Serum lipids of uninfected adult male C57BL/6 mice, positive-ion LC-MS

Serum was taken by retro-orbital bleed from adult male C57BL/6 mice after a 4-hour fast. These animals were the uninfected controls in a study of cachexia caused by chronic Toxoplasma gondii infection. Lipids were separated by reversed-phase chromatography and detected by QTOF mass spectrometry in positive ion mode.

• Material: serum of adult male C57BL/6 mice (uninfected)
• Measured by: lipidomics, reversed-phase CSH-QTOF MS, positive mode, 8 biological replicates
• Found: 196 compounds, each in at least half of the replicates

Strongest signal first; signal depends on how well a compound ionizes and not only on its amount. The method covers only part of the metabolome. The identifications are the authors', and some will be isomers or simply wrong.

molecule	found in
PC 34:2	8/8
LPC 16:0	8/8
PC 38:6	8/8
PC 36:2	8/8
LPC 18:2	8/8
PC 36:4	8/8
PC 34:1	8/8
PC 36:3	8/8
LPC 18:0	8/8
TG 16:0_18:1_18:2	8/8
PC 38:4	8/8
TG 52:4	8/8
LPC 20:4	8/8
LPC 18:1	8/8
TG 18:0_18:2_18:3	8/8
CE 18:2	8/8
TG 18:1_18:1_18:2	8/8
PC 40:7	8/8
LPC 22:6	8/8
PC 38:5	8/8
TG 16:0_18:1_18:1	8/8
PC 40:6	8/8
TG 50:2	8/8
PC 34:3	8/8
TG 56:7	8/8
TG 18:0_18:1_18:2	8/8
CE 20:4	8/8
PC 40:9	8/8
SM 34:1;O2	8/8
TG 50:3	8/8
PC 36:1	8/8
PC 38:3	8/8
CE 22:6	8/8
PC 32:0	8/8
TG 54:6	8/8
SM 42:2;O2	8/8
LPC 20:3	8/8
TG 56:6	8/8
PC 40:5	8/8
PC 35:2	8/8
TG 54:5	8/8
TG 18:1_18:2_20:1	8/8
PC 36:5	8/8
TG 58:8	8/8
TG 18:2_18:2_20:1	8/8
PC 32:1	8/8
LPC 16:1	8/8
SM 40:1;O2	8/8
TG 18:2_20:4_20:4	8/8
TG 50:1	7/8
TG 18:2_18:2_18:3	8/8
PC 35:3	8/8
TG 54:2	8/8
TG 54:7	8/8
TG 56:5	8/8
PC P-38:4 or PC O-38:5	8/8
LPE 20:4	8/8
PC 33:2	8/8
SM 40:2;O2	8/8
PC 38:2	8/8
PC 40:8	8/8
TG 56:3	8/8
PC 37:2	8/8
PC 34:0	8/8
TG 48:1	8/8
LPC 20:0	8/8
PC P-36:3 or PC O-36:4	8/8
SM 42:1;O2	8/8
TG 56:9	8/8
PC P-38:5 or PC O-38:6	8/8
TG 53:4	8/8
TG 18:1_18:2_22:4	8/8
PC P-36:4 or PC O-36:5	8/8
Cholesterol	8/8
PC 37:4	8/8
TG 52:1	8/8
TG 18:2_20:4_22:6	8/8
TG 51:3	8/8
CAR 16:0	8/8
LPC 15:0	8/8
CE 18:1	8/8
TG 48:2	8/8
PC P-34:1 or PC O-34:2	8/8
PC 38:7	8/8
PC 39:6	8/8
PC 33:1	8/8
LPC 22:5	8/8
TG 53:3	8/8
SM 34:2;O2	8/8
SM 36:2;O2	8/8
LPE 18:2	8/8
TG 51:2	8/8
CAR 18:1	8/8
TG 51:4	8/8
LPC 20:1	8/8
TG 18:2_20:4_20:5	8/8
TG 52:3	8/8
CAR 18:2	8/8
Cer 42:2;O2	8/8
LPC 20:2	8/8
PC P-38:6 or PC O-38:7	8/8
LPC 18:3	8/8
TG 17:1_18:2_18:2	8/8
PC 30:0	8/8
PC 35:1	8/8
PC P-40:6 or PC O-40:7	8/8
PC 42:10	8/8
CE 18:3	8/8
SM 36:1;O2	8/8
TG 56:2	8/8
LPC 20:5	8/8
TG 54:8	8/8
Cer 18:1;O2/24:0	8/8
PC 32:2	8/8
TG 58:2	8/8
PC 37:3	8/8
TG 54:1	8/8
PC P-34:2 or PC O-34:3	8/8
SM 41:2;O2	8/8
PC 39:4	8/8
SM 41:1;O2	8/8
Cer 40:1;O2	8/8
PC O-40:7	8/8
SM 38:2;O2	8/8
LPC 17:1	8/8
TG 58:3	8/8
TG 48:3	8/8
DG 36:3	8/8
CE 16:1	8/8
PC 38:1	8/8
SM 34:0;O2	8/8
LPC O-16:0	8/8
LPC 14:0	8/8
PC O-32:0	8/8
TG 58:6	8/8
LPC 22:4	8/8
PC P-40:5 or PC O-40:6	8/8
PC O-38:4	8/8
TG 49:1	8/8
GlcCer 42:2;O2	8/8
TG 60:3	8/8
PC 35:4	8/8
GlcCer 40:1;O2	8/8
SM 33:1;O2	8/8
LPE 18:0	8/8
SM 38:1;O2	8/8
PC 40:4	8/8
DG 36:4	8/8
PE 38:4	8/8
PC P-38:3 or PC O-38:4	8/8
PC 37:6	8/8
TG 51:1	8/8
PE 38:6	8/8
PE O-36:5	8/8
TG 59:3	8/8
CAR 18:0	8/8
PC P-40:4 or PC O-40:5	8/8
LPC P-18:0 or LPC O-18:1	8/8
PC P-36:1 or PC O-36:2	8/8
TG 60:4	8/8
PC 31:0	8/8
SM 39:1;O2	8/8
PC P-32:1 or PC O-32:2	8/8
PC O-32:1	8/8
GlcCer 42:1;O2	8/8
Cer 41:1;O2	8/8
PC 34:4	8/8
PC P-42:5 or PC O-42:6	8/8
PE O-36:3	8/8
TG 62:3	8/8
PC P-40:3 or PC O-40:4	8/8
DG 34:2	8/8
PE 36:2	7/8
PE P-38:5 or PE O-38:6	8/8
DG 38:6	8/8
TG 56:1	8/8
CAR 14:1	8/8
CAR 14:2	8/8
SM 42:3;O2	8/8
PC 33:0	8/8
TG 62:4	8/8
PC 42:5	8/8
SM 32:1;O2	8/8
SM 37:1;O2	8/8
PC 42:6	8/8
TG 50:5	8/8
TG 48:4	8/8
TG 58:1	8/8
PC P-38:2 or PC O-38:3	8/8
PC P-42:4 or PC O-42:5	8/8
SM 39:2;O2	8/8
TG 56:4	7/8
SM 40:0;O2	8/8
SM 36:0;O2	8/8
LacCer 18:1;O2/16:0	7/8
TG 60:2	5/8

Phosphatidylcholines such as PC 34:2, PC 38:6 and PC 36:2 give the strongest signals, along with lysophosphatidylcholines like LPC 16:0 and LPC 18:2, as expected for serum lipoproteins. Linoleate-rich triacylglycerols and cholesteryl esters follow. Positive-mode electrospray favours choline-containing lipids, so signal rank reflects ionization as well as amount.